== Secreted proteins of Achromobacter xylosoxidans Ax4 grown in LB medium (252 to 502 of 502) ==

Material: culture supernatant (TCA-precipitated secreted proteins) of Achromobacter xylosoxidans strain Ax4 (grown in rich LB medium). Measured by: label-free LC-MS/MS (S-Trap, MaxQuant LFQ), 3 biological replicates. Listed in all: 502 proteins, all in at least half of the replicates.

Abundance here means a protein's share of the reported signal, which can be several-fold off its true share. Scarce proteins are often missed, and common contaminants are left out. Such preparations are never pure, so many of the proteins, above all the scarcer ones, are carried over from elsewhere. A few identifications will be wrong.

rank,gene,accession,name,organism,abundance (ppm),seen in
252,ERS369984_03976,A0A0M7E478,Argininosuccinate lyase,Alcaligenes xylosoxydans,110,3/3
253,ERS369984_04003,A0A0M7JGD3,Uncharacterized homolog of phage Mu protein gp47,Alcaligenes xylosoxydans,110,3/3
254,rpmG,E3HKG4,50S ribosomal protein L33,Achromobacter xylosoxidans,110,3/3
255,ERS369984_01558,A0A0D6HL39,Universal stress protein family,Alcaligenes xylosoxydans,110,2/3
256,gltI_1,A0A0D6FCT5,ABC transporter,Alcaligenes xylosoxydans,110,3/3
257,ERS369984_02922,A0A0M9IKC1,Methylmalonyl-CoA carboxyltransferase 12S subunit,Alcaligenes xylosoxydans,100,3/3
258,hbpA_5,E3HUD2,Hemin-binding lipoprotein,Achromobacter xylosoxidans,100,3/3
259,AXYL_01897,E3HEI5,PhoH-like family protein 1,Achromobacter xylosoxidans,100,3/3
260,fumB_1,E3HHJ1,Fumarate hydratase class I,Achromobacter xylosoxidans,100,3/3
261,ettA,E3HIN6,Energy-dependent translational throttle protein EttA,Achromobacter xylosoxidans,100,3/3
262,ssb_2,A0A0D6IVM9,Single-stranded DNA-binding protein,Alcaligenes xylosoxydans,100,3/3
263,ERS369984_04483,A0A0M7KB20,NlpC/P60 family,Alcaligenes xylosoxydans,100,3/3
264,ppiD,A0A0M7EQ50,Peptidyl-prolyl cis-trans isomerase D,Alcaligenes xylosoxydans,100,3/3
265,hmgA,A0A0D6IM44,"Homogentisate 1,2-dioxygenase",Alcaligenes xylosoxydans,99,3/3
266,AL504_14925,A0A0D6FXC9,Universal stress protein,Alcaligenes xylosoxydans,98,3/3
267,lpdA,E3HS97,Dihydrolipoyl dehydrogenase,Achromobacter xylosoxidans,98,3/3
268,gcvT,A0A0M7FLB0,Aminomethyltransferase,Alcaligenes xylosoxydans,98,3/3
269,ERS369984_03371,A0A0M7FN62,Argininosuccinate lyase,Alcaligenes xylosoxydans,97,3/3
270,yhgF,E3HUN3,30S ribosomal protein S1,Achromobacter xylosoxidans,96,3/3
271,caiD_2,A0A0M7IWN8,Carnitinyl-CoA dehydratase,Alcaligenes xylosoxydans,96,3/3
272,rplV,A0A0A5JC98,50S ribosomal protein L22,Alcaligenes xylosoxydans,96,3/3
273,aceF,E3HS96,Acetyltransferase component of pyruvate dehydrogenase complex,Achromobacter xylosoxidans,95,3/3
274,pepA,E3HTE4,Probable cytosol aminopeptidase,Achromobacter xylosoxidans,94,3/3
275,ERS369984_04000,A0A0M7JI52,Uncharacterized protein,Alcaligenes xylosoxydans,91,3/3
276,garR_4,E3HJ81,2-hydroxy-3-oxopropionate reductase,Achromobacter xylosoxidans,91,3/3
277,dsbC,A0A0D6FLF7,Thiol:disulfide interchange protein,Alcaligenes xylosoxydans,90,3/3
278,rpsB,A0A0D6HEX0,30S ribosomal protein S2,Alcaligenes xylosoxydans,90,3/3
279,ahcY,A0A0D6IU98,Adenosylhomocysteinase,Alcaligenes xylosoxydans,90,3/3
280,pnp,A0A0M7L6I6,Polyribonucleotide nucleotidyltransferase,Alcaligenes xylosoxydans,89,3/3
281,ERS369984_01826,A0A0M9I899,Berberine and berberine like,Alcaligenes xylosoxydans,89,3/3
282,ERS369984_02831,E3HQM2,Argininosuccinate lyase,Achromobacter xylosoxidans,88,3/3
283,ERS369984_04484,A0A0D6IQG6,Phage minor tail protein L,Alcaligenes xylosoxydans,88,3/3
284,lysC,A0A0D6IAU4,Aspartokinase,Alcaligenes xylosoxydans,86,3/3
285,ileS,E3HTW1,Isoleucine--tRNA ligase,Achromobacter xylosoxidans,85,3/3
286,argJ,A0A0M7HJ80,Arginine biosynthesis bifunctional protein ArgJ,Alcaligenes xylosoxydans,85,3/3
287,nosZ,E3HH49,Nitrous-oxide reductase,Achromobacter xylosoxidans,84,2/3
288,bktB,A0A0M7LXT8,Beta-ketothiolase BktB,Alcaligenes xylosoxydans,83,3/3
289,trx2,E3HIZ9,Thioredoxin,Achromobacter xylosoxidans,83,3/3
290,gatA_7,A0A0M7I4Y2,Glutamyl-tRNA(Gln) amidotransferase subunit A,Alcaligenes xylosoxydans,82,3/3
291,BIZ92_16680,A0A0D6FXT1,TIGR01244 family protein,Alcaligenes xylosoxydans,81,3/3
292,rplL,A0A0D6IVY7,50S ribosomal protein L7/L12,Alcaligenes xylosoxydans,80,3/3
293,acsA_1,E3HTF2,Acetyl-coenzyme A synthetase,Achromobacter xylosoxidans,80,3/3
294,rpsR,E3HWY2,30S ribosomal protein S18,Achromobacter xylosoxidans,79,3/3
295,valS,A0A0M7LV47,Valine--tRNA ligase,Alcaligenes xylosoxydans,79,3/3
296,katA,A0A0D6IX29,Catalase,Alcaligenes xylosoxydans,78,3/3
297,cbf2,A0A0D6GIT2,Peptidylprolyl isomerase,Alcaligenes xylosoxydans,78,3/3
298,dapA,E3HI52,4-hydroxy-tetrahydrodipicolinate synthase,Achromobacter xylosoxidans,78,3/3
299,ERS369984_01689,A0A0M7ENT4,Outer membrane porin protein BP0840,Alcaligenes xylosoxydans,78,3/3
300,ERS369984_04662,A0A0M7KHV7,Nickel uptake substrate-specific transmembrane region,Alcaligenes xylosoxydans,77,3/3
301,topB_1,E3HN14,DNA topoisomerase,Achromobacter xylosoxidans,77,3/3
302,pykA,E3HHH9,Pyruvate kinase,Achromobacter xylosoxidans,76,3/3
303,frr,A0A0D6HEY6,Ribosome-recycling factor,Alcaligenes xylosoxydans,75,2/3
304,BIZ92_09805,A0A0M7GLC3,Dit-like phage tail protein N-terminal domain-containing protein,Alcaligenes xylosoxydans,74,3/3
305,carA,A0A0D6IG87,Carbamoyl-phosphate synthase small chain,Alcaligenes xylosoxydans,74,3/3
306,potF,E3HFN1,Putrescine-binding periplasmic protein,Achromobacter xylosoxidans,74,3/3
307,gatB,E3HMV5,Aspartyl/glutamyl-tRNA(Asn/Gln) amidotransferase subunit B,Achromobacter xylosoxidans,73,3/3
308,adiA,A0A0D6INU5,Biodegradative arginine decarboxylase,Alcaligenes xylosoxydans,73,3/3
309,parE,A0A0D6H145,DNA topoisomerase 4 subunit B,Alcaligenes xylosoxydans,72,3/3
310,secA,E3HGE8,Protein translocase subunit SecA,Achromobacter xylosoxidans,72,3/3
311,pyrG,E3HTI3,CTP synthase,Achromobacter xylosoxidans,71,3/3
312,ERS369984_01842,A0A0M7EYL4,"Acyl-CoA dehydrogenase, short-chain specific",Alcaligenes xylosoxydans,70,3/3
313,fba,E3HQ69,"Fructose-1,6-bisphosphate aldolase",Achromobacter xylosoxidans,69,3/3
314,osmY_3,E3HUP9,Osmotically-inducible protein Y,Achromobacter xylosoxidans,69,3/3
315,tpd,A0A0D6GQ04,Pathogen-specific membrane antigen,Alcaligenes xylosoxydans,68,2/3
316,bepC,A0A0M7JLZ2,Outer membrane efflux protein BepC,Alcaligenes xylosoxydans,68,3/3
317,argG,A0A0D6GZK6,Argininosuccinate synthase,Alcaligenes xylosoxydans,67,3/3
318,ssuA_2,E3HJ03,Putative aliphatic sulfonates-binding protein,Achromobacter xylosoxidans,65,3/3
319,clpX,E3HSH3,ATP-dependent Clp protease ATP-binding subunit ClpX,Achromobacter xylosoxidans,64,3/3
320,leuS,A0A0M7LVY0,Leucine--tRNA ligase,Alcaligenes xylosoxydans,64,3/3
321,AXYL_00126,E3HPA9,Thiol:disulfide interchange protein,Achromobacter xylosoxidans,63,3/3
322,BIZ92_30520,A0A0D6FU97,2-aminoethylphosphonate ABC transporter substrate-binding protein,Alcaligenes xylosoxydans,63,3/3
323,AXYL_06117,E3HMQ3,General L-amino acid-binding periplasmic protein AapJ 5,Achromobacter xylosoxidans,63,3/3
324,AXYL_01908,E3HEJ6,Modulator of DNA gyrase family protein 2,Achromobacter xylosoxidans,63,3/3
325,ptrA,A0A0M7JQW2,Protease 3,Alcaligenes xylosoxydans,62,3/3
326,minD,E3HIP0,Cell division inhibitor MinD,Achromobacter xylosoxidans,61,3/3
327,atpG,A0A0D6FMB5,ATP synthase gamma chain,Alcaligenes xylosoxydans,61,3/3
328,BIZ92_07475,A0A179SX39,Acyl-CoA dehydrogenase,Alcaligenes xylosoxydans,61,3/3
329,glmM,E3HNU5,Phosphoglucosamine mutase,Achromobacter xylosoxidans,60,3/3
330,ERS369984_04001,A0A0D6GWQ7,Phage baseplate assembly protein V,Alcaligenes xylosoxydans,60,3/3
331,fur_2,A0A0D6GBJ9,Ferric uptake regulation protein,Alcaligenes xylosoxydans,60,3/3
332,AXYL_03317,E3HGY7,sn-glycerol-3-phosphate-binding periplasmic protein UgpB,Achromobacter xylosoxidans,59,3/3
333,ERS369984_04594,A0A0D6GRZ3,Argininosuccinate lyase,Alcaligenes xylosoxydans,59,3/3
334,lptA,A0A0D6ITD9,Lipopolysaccharide export system protein LptA,Alcaligenes xylosoxydans,58,3/3
335,obg,E3HLL2,GTPase Obg,Achromobacter xylosoxidans,57,3/3
336,paaH_5,E3HUE1,Probable 3-hydroxybutyryl-CoA dehydrogenase,Achromobacter xylosoxidans,57,3/3
337,ftsH,A0A0D6IH54,ATP-dependent zinc metalloprotease FtsH,Alcaligenes xylosoxydans,57,3/3
338,ERS369984_05436,A0A0M7LM85,Lipoprotein,Alcaligenes xylosoxydans,57,3/3
339,metG,E3HG46,Methionine--tRNA ligase,Achromobacter xylosoxidans,56,3/3
340,namA_3,E3HWN3,NADPH dehydrogenase,Achromobacter xylosoxidans,56,3/3
341,purF,A0A0D6HDG5,Amidophosphoribosyltransferase,Alcaligenes xylosoxydans,54,3/3
342,hfq,E3HIT2,RNA-binding protein Hfq,Achromobacter xylosoxidans,53,3/3
343,fumC,A0A0D6G3K8,Fumarate hydratase class II,Alcaligenes xylosoxydans,53,3/3
344,rpsO,E3HN66,30S ribosomal protein S15,Achromobacter xylosoxidans,53,3/3
345,gor,A0A0M7K1Z8,Glutathione reductase,Alcaligenes xylosoxydans,52,3/3
346,ERS369984_04308,A0A0M7K1J0,"Acyl-CoA dehydrogenase, short-chain specific",Alcaligenes xylosoxydans,52,3/3
347,tar_4,E3HSD6,Aspartate chemoreceptor protein,Achromobacter xylosoxidans,51,3/3
348,AXYL_04401,E3HEZ3,ABC transporter substrate binding family protein,Achromobacter xylosoxidans,51,3/3
349,AXYL_03414,E3HIZ2,LysM domain protein 3,Achromobacter xylosoxidans,51,3/3
350,tig,E3HSH5,Trigger factor,Achromobacter xylosoxidans,50,3/3
351,ERS369984_05805,A0A0M7M111,Uncharacterized protein,Alcaligenes xylosoxydans,50,3/3
352,yjiA_2,A0A0M7H7A8,Uncharacterized GTP-binding protein YjiA,Alcaligenes xylosoxydans,49,3/3
353,garR_1,A0A0D6FZ01,2-hydroxy-3-oxopropionate reductase,Alcaligenes xylosoxydans,49,3/3
354,argS,A0A0M7HHR7,Arginine--tRNA ligase,Alcaligenes xylosoxydans,49,3/3
355,pmbA,E3HEA2,Peptidase PmbA,Achromobacter xylosoxidans,48,3/3
356,phnD_2,E3HXL3,Phosphate-import protein phnD,Achromobacter xylosoxidans,47,3/3
357,yheS_3,A0A0M7CSU6,Uncharacterized ABC transporter ATP-binding protein YheS,Alcaligenes xylosoxydans,47,3/3
358,nusA,A0A0D6GSV3,Transcription termination/antitermination protein NusA,Alcaligenes xylosoxydans,47,3/3
359,hisA,A0A0D6FHG1,1-(5-phosphoribosyl)-5-[(5-phosphoribosylamino)methylideneamino] imidazole-4-carboxamide isomerase,Alcaligenes xylosoxydans,47,3/3
360,ERS369984_00539,A0A0M7CK36,Alpha-2-macroglobulin family N-terminal region,Alcaligenes xylosoxydans,47,3/3
361,ERS369984_03163,A0A0M7HYI9,Uncharacterized protein,Alcaligenes xylosoxydans,47,3/3
362,rph,E3HHX4,Ribonuclease PH,Achromobacter xylosoxidans,46,3/3
363,ohrB_1,E3HP10,General stress protein 17o,Achromobacter xylosoxidans,46,3/3
364,ERS369984_01673,A0A0D6HHJ4,SDR family NAD(P)-dependent oxidoreductase,Alcaligenes xylosoxydans,46,3/3
365,pyrB_2,A0A0D6GU28,Aspartate transcarbamylase,Alcaligenes xylosoxydans,46,3/3
366,ERS369984_02014,A0A0M7FSN3,Fumarylacetoacetase,Alcaligenes xylosoxydans,46,2/3
367,AXYL_01520,E3HS66,Endoribonuclease L-PSP family protein 7,Achromobacter xylosoxidans,46,3/3
368,psrA,A0A0M7KXY9,Sulfur reductase chain A,Alcaligenes xylosoxydans,45,2/3
369,yxeP_3,A0A0D6G0I3,Amidohydrolase,Alcaligenes xylosoxydans,45,3/3
370,tyrS,A0A0D6FVY4,Tyrosine--tRNA ligase,Alcaligenes xylosoxydans,43,2/3
371,ERS369984_05993,A0A0D6GLN1,Electron transfer flavoprotein-ubiquinone oxidoreductase,Alcaligenes xylosoxydans,43,3/3
372,adk,E3HV28,Adenylate kinase,Achromobacter xylosoxidans,42,3/3
373,ilvD_3,A0A0M7JPJ2,Dihydroxy-acid dehydratase,Alcaligenes xylosoxydans,42,2/3
374,rnr,E3HFJ6,Ribonuclease R,Achromobacter xylosoxidans,42,3/3
375,puuE,A0A0M7BMG1,4-aminobutyrate aminotransferase PuuE,Alcaligenes xylosoxydans,41,3/3
376,ilvC,E3HN63,Ketol-acid reductoisomerase (NADP(+)),Achromobacter xylosoxidans,41,3/3
377,ERS369984_06003,A0A0M7EUU7,Domain of uncharacterized function (DUF336),Alcaligenes xylosoxydans,41,3/3
378,dmlA_1,A0A0M7GRA1,D-malate dehydrogenase [decarboxylating],Alcaligenes xylosoxydans,40,3/3
379,fabI_1,A0A0D6FW76,Enoyl-[acyl-carrier-protein] reductase,Alcaligenes xylosoxydans,40,3/3
380,serC,E3HVP5,Phosphoserine aminotransferase,Achromobacter xylosoxidans,40,3/3
381,gpmA,A0A0M7FNY4,"2,3-bisphosphoglycerate-dependent phosphoglycerate mutase",Alcaligenes xylosoxydans,40,3/3
382,acnA,A0A0M7K485,Aconitate hydratase,Alcaligenes xylosoxydans,40,3/3
383,strE_2,A0A0M7G0P4,"dTDP-glucose 4,6-dehydratase",Alcaligenes xylosoxydans,40,3/3
384,ERS369984_05862,A0A0M7M3N6,Uncharacterized protein conserved in bacteria,Alcaligenes xylosoxydans,39,3/3
385,argE_3,E3HS71,Acetylornithine deacetylase,Achromobacter xylosoxidans,39,3/3
386,fabH,A0A0D6GL51,3-oxoacyl-[acyl-carrier-protein] synthase 3,Alcaligenes xylosoxydans,39,3/3
387,ftsZ,A0A0M7DEA2,Cell division protein FtsZ,Alcaligenes xylosoxydans,39,3/3
388,AXYL_02086,E3HHN5,Uncharacterized protein,Achromobacter xylosoxidans,38,3/3
389,prfB_1,E3HRC5,Peptide chain release factor 2,Achromobacter xylosoxidans,38,3/3
390,fhuA_12,E3HVK1,Ferric hydroxamate uptake,Achromobacter xylosoxidans,37,3/3
391,ascD_3,A0A0M7LUN3,CDP-6-deoxy-L-threo-D-glycero-4-hexulose-3-dehyd rase reductase,Alcaligenes xylosoxydans,37,3/3
392,ERS369984_04760,E3HEC6,PrkA family serine protein kinase,Achromobacter xylosoxidans,37,2/3
393,AXYL_00574,E3HWM3,Receptor family ligand binding region family protein 5,Achromobacter xylosoxidans,37,2/3
394,ERS369984_05692,A0A0M7LU62,NAD dependent epimerase/dehydratase family,Alcaligenes xylosoxydans,37,2/3
395,ERS369984_02919,A0A0D6FEX9,"Acyl-CoA dehydrogenase, short-chain specific",Alcaligenes xylosoxydans,37,2/3
396,rpoD,A0A0M7JGS3,RNA polymerase sigma factor RpoD,Alcaligenes xylosoxydans,37,3/3
397,trpB_1,E3HS72,Tryptophan synthase beta chain,Achromobacter xylosoxidans,37,3/3
398,lepA,A0A0D6GKM9,Elongation factor 4,Alcaligenes xylosoxydans,36,3/3
399,ERS369984_04885,A0A0M9IW97,Predicted periplasmic/secreted protein,Alcaligenes xylosoxydans,36,3/3
400,gabD_3,E3HJE1,Aldehyde dehydrogenase (NAD(+)),Achromobacter xylosoxidans,35,2/3
401,dapE,A0A0M7CMS6,Succinyl-diaminopimelate desuccinylase,Alcaligenes xylosoxydans,34,3/3
402,folE2,A0A0D6GV23,GTP cyclohydrolase FolE2,Alcaligenes xylosoxydans,34,3/3
403,rhlE_2,A0A0D6G7J1,ATP-dependent RNA helicase rhlE,Alcaligenes xylosoxydans,34,2/3
404,dapL_1,A0A0D6GXB5,Alanine transaminase,Alcaligenes xylosoxydans,34,3/3
405,invG,A0A0M9JBK8,Type 3 secretion system secretin,Alcaligenes xylosoxydans,34,2/3
406,fadB1,E3HTA0,Enoyl-CoA hydratase 1,Achromobacter xylosoxidans,33,3/3
407,fixJ1,E3HS93,Transcriptional regulatory protein FixJ 1,Achromobacter xylosoxidans,33,2/3
408,ERS369984_04773,A0A0M9IVS5,Uncharacterized protein,Alcaligenes xylosoxydans,33,3/3
409,fpr_1,E3HHV7,Ferredoxin--NADP reductase,Achromobacter xylosoxidans,33,3/3
410,AXYL_01964,E3HFK4,Response regulator 3,Achromobacter xylosoxidans,32,3/3
411,yiaO_4,E3HJU8,Extracytoplasmic solute receptor protein yiaO,Achromobacter xylosoxidans,32,2/3
412,ERS369984_00046,A0A0M7BMC3,Putative outer membrane protein NMB0088,Alcaligenes xylosoxydans,32,2/3
413,pyrH,E3HTK7,Uridylate kinase,Achromobacter xylosoxidans,32,3/3
414,glmU,A0A0D6FI28,Bifunctional protein GlmU,Alcaligenes xylosoxydans,31,3/3
415,yfgL,A0A0M7GU92,Outer membrane protein assembly factor BamB,Alcaligenes xylosoxydans,31,3/3
416,rplJ,A0A0D6IWM1,50S ribosomal protein L10,Alcaligenes xylosoxydans,30,3/3
417,glnB2,E3HR17,Nitrogen regulatory protein P-II 2,Achromobacter xylosoxidans,30,3/3
418,minD_2,A0A0D6INX5,Iron-sulfur cluster carrier protein,Alcaligenes xylosoxydans,30,3/3
419,AXYL_01596,E3HTH1,"3-oxoacid CoA-transferase, B subunit 1",Achromobacter xylosoxidans,29,2/3
420,AXYL_00154,E3HPD7,"Bacterial extracellular solute-binding protein, family 5 middle family protein 1",Achromobacter xylosoxidans,29,3/3
421,clpB,A0A0D6I4R6,Chaperone protein ClpB,Alcaligenes xylosoxydans,29,2/3
422,pyrC_2,A0A0D6FZH0,Dihydroorotase,Alcaligenes xylosoxydans,29,3/3
423,skp,A0A0M7MB17,Outer membrane protein chaperone,Alcaligenes xylosoxydans,29,3/3
424,AXYL_01987,E3HFM7,"TRAP transporter solute receptor, DctP family protein 1",Achromobacter xylosoxidans,28,3/3
425,trpE,A0A0D6FLA3,Anthranilate synthase component 1,Alcaligenes xylosoxydans,28,3/3
426,glnS,A0A0M7IVN4,Glutamine--tRNA ligase,Alcaligenes xylosoxydans,27,3/3
427,AXYL_01895,E3HEI3,Fumarylacetoacetate (FAA) hydrolase family protein 3,Achromobacter xylosoxidans,27,2/3
428,paaE,E3HWR2,"Phenylacetate-CoA oxygenase/reductase, PaaE subunit",Achromobacter xylosoxidans,27,2/3
429,argB,A0A0D6ITN6,Acetylglutamate kinase,Alcaligenes xylosoxydans,27,3/3
430,ERS369984_02369,A0A0M7GDE9,Secreted repeat of uncharacterized function,Alcaligenes xylosoxydans,26,3/3
431,acxA_1,E3HHZ1,Acetone carboxylase beta subunit,Achromobacter xylosoxidans,26,3/3
432,metE,A0A0M9IQK4,5-methyltetrahydropteroyltriglutamate--homocysteine methyltransferase,Alcaligenes xylosoxydans,26,2/3
433,ybhB,A0A0D6FV51,Phospholipid-binding protein,Alcaligenes xylosoxydans,25,3/3
434,mlaA,A0A0D6FGT5,Probable phospholipid-binding lipoprotein mlaA,Alcaligenes xylosoxydans,25,3/3
435,gshB,A0A0D6H4A4,Glutathione synthetase,Alcaligenes xylosoxydans,25,2/3
436,fabZ,E3HTL6,3-hydroxyacyl-[acyl-carrier-protein] dehydratase FabZ,Achromobacter xylosoxidans,24,3/3
437,BIZ92_15850,A0A0D6GL63,Lipid A deacylase,Alcaligenes xylosoxydans,24,3/3
438,dps2,A0A0D6HJI6,DNA protection during starvation protein 2,Alcaligenes xylosoxydans,24,2/3
439,msrB_1,A0A0D6GI18,Peptide methionine sulfoxide reductase MsrB,Alcaligenes xylosoxydans,24,3/3
440,nifU,A0A0D6I0P3,Iron-sulfur cluster assembly scaffold protein IscU,Alcaligenes xylosoxydans,23,3/3
441,fliY_5,E3HX21,Sulfate starvation-induced protein 7,Achromobacter xylosoxidans,23,3/3
442,ERS369984_05109,A0A0M7HJ34,Uncharacterized protein,Alcaligenes xylosoxydans,23,3/3
443,cheB_1,A0A0D6HEA3,Protein-glutamate methylesterase/protein-glutamine glutaminase,Alcaligenes xylosoxydans,23,2/3
444,bcp_2,A0A0D6HG21,Thioredoxin peroxidase,Alcaligenes xylosoxydans,23,2/3
445,AXYL_00863,E3HHH0,Inner membrane protein,Achromobacter xylosoxidans,23,3/3
446,AXYL_05130,E3HRF8,Secreted protein,Achromobacter xylosoxidans,23,3/3
447,ilvE_3,A0A0D6GJ82,Branched-chain-amino-acid aminotransferase,Alcaligenes xylosoxydans,22,3/3
448,dnaJ,A0A0D6GCL4,Chaperone protein DnaJ,Alcaligenes xylosoxydans,22,3/3
449,ompR2,E3HS28,Transcriptional regulatory protein OmpR 2,Achromobacter xylosoxidans,22,3/3
450,paaJ,A0A0M9HZV3,Acetyl-CoA acetyltransferase,Alcaligenes xylosoxydans,22,2/3
451,ERS369984_00511,A0A0M9HYT5,Glycerate dehydrogenase,Alcaligenes xylosoxydans,22,3/3
452,cheA,A0A0M7MFH7,Histidine kinase,Alcaligenes xylosoxydans,21,2/3
453,pyrE,E3HMV8,Orotate phosphoribosyltransferase,Achromobacter xylosoxidans,21,3/3
454,qmcA,A0A0D6HDN6,FtsH protease regulator HflK,Alcaligenes xylosoxydans,21,2/3
455,rpe,A0A0D6FLB4,Ribulose-phosphate 3-epimerase,Alcaligenes xylosoxydans,20,2/3
456,ERS369984_01071,A0A0M9I2Z4,Uncharacterized protein conserved in bacteria,Alcaligenes xylosoxydans,20,3/3
457,purC,E3HQ67,Phosphoribosylaminoimidazole-succinocarboxamide synthase,Achromobacter xylosoxidans,20,2/3
458,ERS369984_06172,A0A0M7MEB5,Protein of uncharacterized function (DUF342),Alcaligenes xylosoxydans,20,2/3
459,ERS369984_04062,A0A0M7JI57,Putative reductase,Alcaligenes xylosoxydans,20,3/3
460,macA,A0A0D6G4C4,Macrolide-specific efflux protein macA,Alcaligenes xylosoxydans,19,2/3
461,prs,E3HF28,Ribose-phosphate pyrophosphokinase,Achromobacter xylosoxidans,19,2/3
462,serA_3,A0A0M7H9S1,D-3-phosphoglycerate dehydrogenase,Alcaligenes xylosoxydans,19,2/3
463,ERS369984_00045,A0A0M7BJB3,3-hydroxyacyl-CoA dehydrogenase,Alcaligenes xylosoxydans,19,3/3
464,fadD_11,A0A0M7LXZ3,Long-chain-fatty-acid--CoA ligase,Alcaligenes xylosoxydans,18,2/3
465,dadX_2,A0A0M7KRR0,Alanine racemase,Alcaligenes xylosoxydans,18,3/3
466,fcuA_6,A0A0M7LL50,Ferrichrome receptor FcuA,Alcaligenes xylosoxydans,18,2/3
467,bdhA1,E3HN58,3-hydroxybutyrate dehydrogenase 1,Achromobacter xylosoxidans,18,2/3
468,ddl,A0A0M7GXE4,D-alanine--D-alanine ligase,Alcaligenes xylosoxydans,17,2/3
469,rplM,E3HEA9,50S ribosomal protein L13,Achromobacter xylosoxidans,17,2/3
470,ffh,E3HIC4,Signal recognition particle protein,Achromobacter xylosoxidans,16,2/3
471,tpiA,E3HN83,Triosephosphate isomerase,Achromobacter xylosoxidans,16,2/3
472,AXYL_01910,E3HEJ8,"FAD linked oxidase, C-terminal domain protein 1",Achromobacter xylosoxidans,16,2/3
473,glcB,E3HRL2,Malate synthase G,Achromobacter xylosoxidans,15,2/3
474,ychF,E3HF24,Ribosome-binding ATPase YchF,Achromobacter xylosoxidans,15,2/3
475,cysM,A0A0M7BTN8,Cysteine synthase,Alcaligenes xylosoxydans,14,2/3
476,frc_1,A0A0D6FN37,CoA-transferase,Alcaligenes xylosoxydans,14,3/3
477,ERS369984_01091,A0A0M7DL97,Uncharacterized protein conserved in bacteria,Alcaligenes xylosoxydans,14,3/3
478,ydgA_1,A0A0M7FMA7,Bacterial protein of uncharacterized function (DUF945),Alcaligenes xylosoxydans,14,3/3
479,mccB,E3HFJ8,Cystathionine gamma-lyase,Achromobacter xylosoxidans,13,3/3
480,AXYL_06269,E3HQC8,Serine-type D-Ala-D-Ala carboxypeptidase,Achromobacter xylosoxidans,13,2/3
481,hflK,A0A0M7GVE8,Protein HflK,Alcaligenes xylosoxydans,13,2/3
482,ERS369984_04105,A0A0M7JQD0,Tfp pilus assembly protein FimV,Alcaligenes xylosoxydans,13,2/3
483,mii_2,A0A0D6INF6,3-methylitaconate isomerase,Alcaligenes xylosoxydans,13,3/3
484,gatA_11,A0A0M7LWQ9,Glutamyl-tRNA(Gln) amidotransferase subunit A,Alcaligenes xylosoxydans,13,2/3
485,ERS369984_01413,A0A0M7E613,Outer membrane receptor FepA,Alcaligenes xylosoxydans,13,2/3
486,dapB,E3HLU9,4-hydroxy-tetrahydrodipicolinate reductase,Achromobacter xylosoxidans,13,2/3
487,upp,E3HRG6,Uracil phosphoribosyltransferase,Achromobacter xylosoxidans,13,2/3
488,artM_3,A0A0D6FRD6,ABC transporter ATP-binding protein,Alcaligenes xylosoxydans,12,2/3
489,cynT,A0A0D6IQE7,Carbonic anhydrase,Alcaligenes xylosoxydans,12,2/3
490,ERS369984_00562,E3HTY8,Receptor family ligand binding region,Achromobacter xylosoxidans,12,3/3
491,ERS369984_03471,A0A0M7GXT7,Uncharacterized protein,Alcaligenes xylosoxydans,12,2/3
492,acrB_2,A0A0D6IDI4,Efflux pump membrane transporter,Alcaligenes xylosoxydans,11,2/3
493,ERS369984_00323,A0A0M7C5I2,Beta-ketoacyl-acyl-carrier-protein synthase I,Alcaligenes xylosoxydans,11,2/3
494,AXYL_00167,E3HPE8,Stringent starvation protein A,Achromobacter xylosoxidans,10,2/3
495,tuaD_2,A0A0M7HB69,UDP-glucose 6-dehydrogenase,Alcaligenes xylosoxydans,9.9,2/3
496,ilvG_1,E3HNZ1,Acetolactate synthase isozyme 2 large subunit,Achromobacter xylosoxidans,9.7,2/3
497,yclQ_2,A0A0D6I0Z1,Siderophore ABC transporter substrate-binding protein,Alcaligenes xylosoxydans,9.5,2/3
498,prpB,A0A0D6GNT0,2-methylisocitrate lyase,Alcaligenes xylosoxydans,9.4,3/3
499,pckG,E3HM29,Phosphoenolpyruvate carboxykinase,Achromobacter xylosoxidans,8.3,2/3
500,mltB_1,A0A0M9HXS9,Membrane-bound lytic murein transglycosylase B,Alcaligenes xylosoxydans,7.9,2/3
501,ERS369984_02989,A0A0M7FZS7,Putative NADH-flavin reductase,Alcaligenes xylosoxydans,6.5,2/3
502,glpK_1,A0A0D6FR51,Glycerol kinase,Alcaligenes xylosoxydans,6.3,2/3